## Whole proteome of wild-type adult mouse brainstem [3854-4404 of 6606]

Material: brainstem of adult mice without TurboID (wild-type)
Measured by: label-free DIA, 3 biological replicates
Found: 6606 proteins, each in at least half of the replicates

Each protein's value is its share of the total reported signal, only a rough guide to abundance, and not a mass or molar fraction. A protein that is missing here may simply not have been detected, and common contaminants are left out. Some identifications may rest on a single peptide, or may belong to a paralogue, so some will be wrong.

Rank,Symbol,Abundance (ppm),Found in
3854,Babam1,12,3/3
3855,Szrd1,12,3/3
3856,Golga2,12,3/3
3857,Ctbp2,12,3/3
3858,Ngef,12,3/3
3859,Gspt2,12,3/3
3860,Ogfod1,12,3/3
3861,Lingo1,12,3/3
3862,Pcp4l1,12,3/3
3863,Ttc3,12,3/3
3864,Prkaa2,12,3/3
3865,Tubgcp3,12,3/3
3866,Naa20,12,3/3
3867,Col18a1,12,3/3
3868,Brinp1,12,3/3
3869,Gar1,12,3/3
3870,Cd63,12,3/3
3871,Shank2,12,3/3
3872,Ccdc51,12,3/3
3873,F8a1,12,3/3
3874,Rnf11,12,3/3
3875,Mrpl21,12,3/3
3876,Spock1,12,3/3
3877,Mrpl58,12,3/3
3878,Pdzd8,12,3/3
3879,Mybbp1a,12,3/3
3880,Pcid2,12,3/3
3881,Tspan15,12,3/3
3882,Jpt2,12,3/3
3883,Qprt,12,3/3
3884,Slc30a1,12,3/3
3885,Chrm2,12,3/3
3886,Abcb6,12,3/3
3887,B2m,12,3/3
3888,Hook2,12,3/3
3889,Mvk,12,3/3
3890,Aacs,12,3/3
3891,Rps6ka3,12,3/3
3892,Inpp5f,12,3/3
3893,Mrpl46,12,3/3
3894,Paox,12,3/3
3895,Cpne4,12,3/3
3896,Rimkla,12,3/3
3897,Slc1a6,12,3/3
3898,Esyt2,12,3/3
3899,Nt5c3b,12,3/3
3900,Sf3a3,12,3/3
3901,Ttl,12,3/3
3902,Pdia5,12,3/3
3903,Hypk,12,3/3
3904,Tmem143,12,3/3
3905,Dgkg,12,3/3
3906,Sema4d,12,3/3
3907,Retreg3,12,3/3
3908,Plin4,12,3/3
3909,Niban2,12,3/3
3910,Srr,12,3/3
3911,Gpr89,12,3/3
3912,Chm,12,3/3
3913,Kcnq2,12,3/3
3914,Clvs2,12,3/3
3915,Bnip3l,12,3/3
3916,Ppp1r16b,12,3/3
3917,Prmt8,12,3/3
3918,Itpk1,12,3/3
3919,Etnk1,12,3/3
3920,Gabpa,12,3/3
3921,Dhrs11,12,3/3
3922,Znf428,12,3/3
3923,Prelid3a,12,3/3
3924,Selenow,12,3/3
3925,Smcr8,12,3/3
3926,Trappc14,12,3/3
3927,Rfk,12,3/3
3928,Cfdp1,12,3/3
3929,Shank3,12,3/3
3930,Slc7a11,12,3/3
3931,Frrs1l,12,3/3
3932,Abca5,12,3/3
3933,Cnnm1,12,3/3
3934,Col6a1,11,3/3
3935,Cog7,11,3/3
3936,Lactb2,11,3/3
3937,Mrps7,11,3/3
3938,Scrg1,11,3/3
3939,Crppa,11,3/3
3940,Naprt,11,3/3
3941,Prox2,11,3/3
3942,Drg1,11,3/3
3943,Tmod1,11,3/3
3944,Tax1bp1,11,3/3
3945,Cck,11,3/3
3946,C1qa,11,3/3
3947,Gramd1b,11,3/3
3948,Gfod1,11,3/3
3949,Birc6,11,3/3
3950,Pik3r2,11,3/3
3951,Snx32,11,3/3
3952,Smad4,11,3/3
3953,Emc6,11,3/3
3954,Diaph1,11,3/3
3955,Mkrn2,11,3/3
3956,Arih1,11,3/3
3957,Pbxip1,11,3/3
3958,Dapk3,11,3/3
3959,Ltn1,11,3/3
3960,Dnttip2,11,3/3
3961,Fbxo6,11,3/3
3962,Slc25a19,11,3/3
3963,Golph3,11,3/3
3964,Adgrg1,11,3/3
3965,Ly6c1,11,3/3
3966,Pcsk1n,11,3/3
3967,Sh3pxd2b,11,3/3
3968,Man2b1,11,3/3
3969,Bet1,11,3/3
3970,Plscr3,11,3/3
3971,Klc4,11,3/3
3972,Mrpl3,11,3/3
3973,Nudt4,11,3/3
3974,Lama5,11,3/3
3975,Tns3,11,3/3
3976,Srp19,11,3/3
3977,Kcmf1,11,3/3
3978,Actl6b,11,3/3
3979,Aaas,11,3/3
3980,Rpusd2,11,3/3
3981,Rab33a,11,3/3
3982,Myo1b,11,3/3
3983,Mblac1,11,3/3
3984,Ptpn5,11,3/3
3985,Tubgcp2,11,3/3
3986,Prkab1,11,3/3
3987,Hm13,11,3/3
3988,Elovl4,11,3/3
3989,Zranb2,11,3/3
3990,Vamp4,11,3/3
3991,Clip4,11,3/3
3992,Washc1,11,3/3
3993,Dis3l2,11,3/3
3994,Ttc38,11,3/3
3995,Kifap3,11,3/3
3996,Stat5b,11,3/3
3997,Bdh2,11,3/3
3998,Pigt,11,3/3
3999,Ncoa7,11,3/3
4000,Rnf13,11,3/3
4001,Enpp2,11,3/3
4002,Hspa14,11,3/3
4003,Ralbp1,11,3/3
4004,Sumo3,11,3/3
4005,Ylpm1,11,3/3
4006,Sec61g,11,3/3
4007,Mrpl1,11,3/3
4008,Mtss1,11,3/3
4009,Tbc1d4,11,3/3
4010,Acbd5,11,3/3
4011,Slc1a1,11,3/3
4012,Kank2,11,3/3
4013,Mri1,11,3/3
4014,Ankib1,11,3/3
4015,Bbox1,11,3/3
4016,Irgm1,11,3/3
4017,Slc22a4,11,3/3
4018,Kcnk10,11,3/3
4019,Mrpl49,11,3/3
4020,Ahsa2,11,3/3
4021,Cav2,11,3/3
4022,Col6a2,11,3/3
4023,Lrrc40,11,3/3
4024,Tm2d2,11,3/3
4025,Slu7,11,3/3
4026,Psmg1,11,3/3
4027,Ubp1,11,3/3
4028,Tmem38a,11,3/3
4029,Dgkb,11,3/3
4030,Chgb,11,3/3
4031,Fibp,11,3/3
4032,Sec11a,11,3/3
4033,Pfn3,11,3/3
4034,Cd34,11,3/3
4035,Prkcq,11,2/3
4036,Osbpl9,11,3/3
4037,Phaf1,11,3/3
4038,Cyp20a1,11,3/3
4039,Rusf1,11,3/3
4040,Wbp11,11,3/3
4041,Cavin2,11,3/3
4042,Dnajc16,11,3/3
4043,Tex10,11,2/3
4044,Uvrag,11,3/3
4045,Irf2bpl,11,3/3
4046,Lsm3,11,3/3
4047,Abraxas2,11,3/3
4048,Igbp1b,11,3/3
4049,Snrk,11,3/3
4050,Miga1,11,3/3
4051,Dock10,10,3/3
4052,Banf1,10,3/3
4053,Steap3,10,3/3
4054,Cnot7,10,3/3
4055,Xrn2,10,3/3
4056,Ap5m1,10,3/3
4057,Tusc2,10,3/3
4058,Myl9,10,3/3
4059,Sdf2,10,3/3
4060,P2rx7,10,3/3
4061,Carm1,10,3/3
4062,Armc8,10,3/3
4063,Aup1,10,3/3
4064,Rb1cc1,10,3/3
4065,Usp4,10,3/3
4066,Cpsf7,10,3/3
4067,Commd2,10,3/3
4068,Pcm1,10,3/3
4069,Alg5,10,3/3
4070,Ankrd46,10,3/3
4071,Sart3,10,3/3
4072,Mapkap1,10,2/3
4073,Fto,10,3/3
4074,Akr1d1,10,3/3
4075,Atpaf2,10,3/3
4076,Ppox,10,3/3
4077,Galnt16,10,3/3
4078,Tmem186,10,3/3
4079,Sec61a2,10,3/3
4080,Cers1,10,3/3
4081,Ranbp9,10,3/3
4082,Chac2,10,3/3
4083,Pex1,10,3/3
4084,Aprt,10,3/3
4085,Cfap20,10,3/3
4086,Pld2,10,3/3
4087,Dnajc19,10,3/3
4088,Stat3,10,3/3
4089,Vps26c,10,3/3
4090,Mavs,10,3/3
4091,Cyth2,10,3/3
4092,Nup155,10,3/3
4093,Commd9,10,3/3
4094,Pitpnm2,10,3/3
4095,Emc10,10,3/3
4096,Parva,10,3/3
4097,Seh1l,10,3/3
4098,Mrpl55,10,3/3
4099,Lsm7,10,3/3
4100,Galnt1,10,3/3
4101,Yipf3,10,3/3
4102,Adar,10,3/3
4103,Hax1,10,3/3
4104,Commd1,10,3/3
4105,Crnkl1,10,3/3
4106,Crtac1,10,3/3
4107,Phyhd1,10,3/3
4108,Erg28,10,3/3
4109,Vipas39,10,3/3
4110,Ccdc91,10,3/3
4111,Sarm1,10,3/3
4112,Stard5,10,3/3
4113,Ppp1r14c,10,3/3
4114,Katnb1,10,3/3
4115,Ephb6,10,3/3
4116,Cacnb1,10,3/3
4117,Sphk2,10,3/3
4118,Slc13a5,10,3/3
4119,Slc27a2,10,3/3
4120,Ckm,10,3/3
4121,Prrc1,10,3/3
4122,Trappc2l,10,3/3
4123,Ncapd3,10,3/3
4124,Tmem263,10,3/3
4125,Stim2,10,3/3
4126,Zer1,10,3/3
4127,Adcy5,10,3/3
4128,Acox3,10,3/3
4129,Eif2b4,10,3/3
4130,Pcbp4,9.9,3/3
4131,Nufip2,9.9,3/3
4132,Ajm1,9.9,3/3
4133,Sf3b5,9.9,3/3
4134,Fbxl16,9.9,3/3
4135,Fgfr3,9.9,3/3
4136,Tex264,9.9,3/3
4137,Uevld,9.9,3/3
4138,Mrpl14,9.9,3/3
4139,Bbs2,9.8,3/3
4140,Dph6,9.8,3/3
4141,Pir,9.8,3/3
4142,Necap2,9.8,3/3
4143,Tmub1,9.8,3/3
4144,Cc2d1a,9.8,3/3
4145,Ptprs,9.8,3/3
4146,Fv1,9.8,3/3
4147,Bclaf1,9.8,3/3
4148,Cmip,9.8,3/3
4149,Mrpl48,9.8,3/3
4150,Ttbk2,9.8,3/3
4151,Nlgn1,9.8,3/3
4152,Kcnip4,9.8,3/3
4153,Ctnnbl1,9.8,3/3
4154,Evpl,9.8,3/3
4155,Dpy19l1,9.8,3/3
4156,Rab27a,9.8,3/3
4157,Dpp9,9.8,3/3
4158,Nhlrc2,9.7,3/3
4159,Nkain4,9.7,3/3
4160,Ipo8,9.7,3/3
4161,Bltp2,9.7,3/3
4162,Mrps11,9.7,3/3
4163,Dner,9.7,3/3
4164,Arl5a,9.7,3/3
4165,Tapt1,9.7,3/3
4166,Camlg,9.7,3/3
4167,Nup88,9.7,3/3
4168,Slc6a2,9.6,3/3
4169,Tmem94,9.6,3/3
4170,Ankrd17,9.6,3/3
4171,Nqo1,9.6,3/3
4172,Stx18,9.6,3/3
4173,Tmcc1,9.6,3/3
4174,Astn1,9.6,3/3
4175,Pdlim2,9.6,3/3
4176,Paqr4,9.6,3/3
4177,Wrnip1,9.6,3/3
4178,Pter,9.6,3/3
4179,Cbx1,9.6,3/3
4180,Grm2,9.6,3/3
4181,Gpsm2,9.6,2/3
4182,C1qtnf5,9.6,3/3
4183,Cyp4x1,9.5,3/3
4184,Stk4,9.5,3/3
4185,Celf4,9.5,3/3
4186,Clstn3,9.5,3/3
4187,Mix23,9.5,3/3
4188,Mrps16,9.5,3/3
4189,Gtf2f2,9.5,3/3
4190,Ggt1,9.5,3/3
4191,Bcl2l2,9.5,3/3
4192,Tp53bp2,9.4,3/3
4193,Rprd1b,9.4,3/3
4194,Castor2,9.4,3/3
4195,Csad,9.4,3/3
4196,Rgs3,9.4,3/3
4197,Cpeb2,9.4,3/3
4198,Raver1,9.4,3/3
4199,Usp47,9.4,3/3
4200,Bag1,9.4,3/3
4201,Washc5,9.4,3/3
4202,Sdsl,9.4,3/3
4203,Snrpg,9.4,3/3
4204,Igsf1,9.4,3/3
4205,Sfr1,9.3,3/3
4206,Lrrc8d,9.3,3/3
4207,Megf8,9.3,3/3
4208,Tmed3,9.3,3/3
4209,Rpl37,9.3,3/3
4210,Atp2c1,9.3,3/3
4211,Mrps33,9.3,3/3
4212,Grid2ip,9.3,2/3
4213,Lmf1,9.3,3/3
4214,Mark2,9.3,3/3
4215,Pcmtd1,9.3,3/3
4216,Grb10,9.2,3/3
4217,Slc35g2,9.2,3/3
4218,Dusp26,9.2,3/3
4219,Tbl2,9.2,3/3
4220,Tgoln1,9.2,3/3
4221,Mia2,9.2,3/3
4222,Ube2g1,9.2,3/3
4223,Galm,9.2,3/3
4224,Rgs17,9.2,3/3
4225,Tyro3,9.2,3/3
4226,Atg9a,9.2,3/3
4227,Srsf4,9.2,3/3
4228,Slc7a8,9.2,3/3
4229,Spag1,9.2,3/3
4230,Galnt2,9.2,3/3
4231,B3gat3,9.2,3/3
4232,Cpne2,9.1,3/3
4233,Lyar,9.1,3/3
4234,Ric8a,9.1,3/3
4235,Pkn1,9.1,3/3
4236,Polr2a,9.1,3/3
4237,Ubap1,9.1,3/3
4238,Snrpc,9.1,3/3
4239,Mob1b,9.1,3/3
4240,Rabgap1l,9.1,3/3
4241,Ash2l,9.1,3/3
4242,Pikfyve,9.1,3/3
4243,Ik,9.1,3/3
4244,Necab1,9.1,3/3
4245,Zyg11b,9.1,3/3
4246,Cdc16,9.1,3/3
4247,Tmem87a,9.1,3/3
4248,Gtf2b,9,3/3
4249,Rnf25,9,3/3
4250,Pinx1,9,3/3
4251,Apoa1,9,3/3
4252,Pnkp,9,3/3
4253,Cog5,9,3/3
4254,Drap1,9,3/3
4255,Gla,9,3/3
4256,Smyd3,9,3/3
4257,Elovl5,8.9,3/3
4258,Kndc1,8.9,3/3
4259,Thnsl2,8.9,3/3
4260,Rusc1,8.9,3/3
4261,Plxna3,8.9,3/3
4262,Slc25a42,8.9,3/3
4263,Mrps21,8.9,3/3
4264,Il20ra,8.9,3/3
4265,Xab2,8.9,3/3
4266,Inpp5e,8.9,3/3
4267,Bcar1,8.9,3/3
4268,Slc33a1,8.9,3/3
4269,Serpini1,8.8,3/3
4270,Kcnk1,8.8,3/3
4271,Hdhd5,8.8,3/3
4272,Rbm4b,8.8,3/3
4273,Adora1,8.8,3/3
4274,Tgs1,8.8,3/3
4275,Elp4,8.8,3/3
4276,Trim33,8.8,3/3
4277,Mid1ip1,8.8,3/3
4278,Lrrtm3,8.8,2/3
4279,Adgrb2,8.8,3/3
4280,Sf3a2,8.8,3/3
4281,Prkcd,8.8,3/3
4282,Cwf19l1,8.7,3/3
4283,Rnf40,8.7,3/3
4284,Tmem254,8.7,3/3
4285,Tmem68,8.7,2/3
4286,Bid,8.7,3/3
4287,Gfra1,8.7,3/3
4288,Tcof1,8.7,3/3
4289,Wdr12,8.7,3/3
4290,Top2b,8.7,3/3
4291,Spsb3,8.7,3/3
4292,Dus3l,8.7,3/3
4293,Custos,8.7,3/3
4294,Hmgn2,8.7,3/3
4295,Stmn4,8.7,3/3
4296,Ube2f,8.7,3/3
4297,Cadps2,8.6,3/3
4298,Supt5h,8.6,3/3
4299,Gosr1,8.6,3/3
4300,Fam171a2,8.6,3/3
4301,Rabepk,8.6,3/3
4302,Tmed5,8.6,3/3
4303,Eml3,8.6,3/3
4304,Chn1,8.6,3/3
4305,Adgrb1,8.6,3/3
4306,Asah2,8.6,3/3
4307,Cd2ap,8.6,3/3
4308,Nub1,8.6,3/3
4309,Klhl36,8.6,3/3
4310,Fcho2,8.6,3/3
4311,Cutc,8.6,3/3
4312,Igsf21,8.6,3/3
4313,Shh,8.6,3/3
4314,Dnajb14,8.6,3/3
4315,Rwdd4,8.5,3/3
4316,Ttc9c,8.5,3/3
4317,Dennd5a,8.5,3/3
4318,Gbp2,8.5,3/3
4319,Cuedc1,8.5,3/3
4320,Tacc1,8.5,3/3
4321,Pdyn,8.5,3/3
4322,Cobll1,8.5,3/3
4323,Stx5,8.5,3/3
4324,Ptp4a1,8.5,3/3
4325,Slc35f1,8.5,3/3
4326,Prr12,8.5,2/3
4327,Mrpl2,8.4,3/3
4328,Rnf170,8.4,3/3
4329,Cmc1,8.4,3/3
4330,Stk11,8.4,3/3
4331,Mettl13,8.4,3/3
4332,Tbk1,8.4,3/3
4333,Tmf1,8.4,3/3
4334,Lclat1,8.4,3/3
4335,Mzt1,8.4,3/3
4336,Olfm2,8.4,3/3
4337,Nup107,8.4,3/3
4338,Adgrl4,8.4,2/3
4339,Cbl,8.4,3/3
4340,Map3k4,8.4,3/3
4341,Vkorc1,8.4,3/3
4342,Pcif1,8.4,3/3
4343,Lpcat2,8.3,3/3
4344,Vamp8,8.3,3/3
4345,Zdhhc5,8.3,3/3
4346,Dnajc9,8.3,3/3
4347,Cbln1,8.3,3/3
4348,Gstm2,8.3,3/3
4349,Rtn4rl2,8.3,3/3
4350,Gdpd5,8.3,3/3
4351,Abl2,8.2,3/3
4352,Cptp,8.2,3/3
4353,Rtkn,8.2,3/3
4354,Rprd1a,8.2,3/3
4355,Slc15a2,8.2,3/3
4356,Capn7,8.2,3/3
4357,Commd4,8.2,3/3
4358,Gdpgp1,8.2,3/3
4359,Bex3,8.2,3/3
4360,Kcnd3,8.2,3/3
4361,Specc1l,8.2,3/3
4362,Sanbr,8.2,3/3
4363,Arid1b,8.2,3/3
4364,Ppp1r13b,8.2,3/3
4365,Syt5,8.2,3/3
4366,Tcf25,8.2,3/3
4367,G6pc3,8.2,3/3
4368,Gca,8.2,3/3
4369,Ptpre,8.1,3/3
4370,Ptrh1,8.1,2/3
4371,Cd44,8.1,3/3
4372,Chchd7,8.1,3/3
4373,Rnps1,8.1,3/3
4374,Dcxr,8.1,3/3
4375,Pex5,8.1,3/3
4376,Dtx3,8.1,3/3
4377,Tbck,8.1,3/3
4378,Ca3,8.1,3/3
4379,Gng11,8.1,3/3
4380,Vps8,8.1,3/3
4381,Mrps5,8.1,3/3
4382,Smpd2,8.1,3/3
4383,Dzip3,8.1,3/3
4384,Fam120b,8.1,3/3
4385,Arfrp1,8,3/3
4386,Rftn1,8,3/3
4387,Nsg1,8,3/3
4388,Gatad2a,8,3/3
4389,Anxa1,8,3/3
4390,Wdr26,8,3/3
4391,Nrp2,7.9,3/3
4392,Ergic3,7.9,3/3
4393,Hs1bp3,7.9,3/3
4394,Mrps30,7.9,3/3
4395,Gtf2f1,7.9,3/3
4396,Mrps6,7.9,3/3
4397,Nudt12,7.9,3/3
4398,Dipk2a,7.9,3/3
4399,Pik3r1,7.9,3/3
4400,Slc25a40,7.9,3/3
4401,Snw1,7.9,3/3
4402,Mapda,7.9,3/3
4403,Ctu2,7.8,3/3
4404,Dock5,7.8,3/3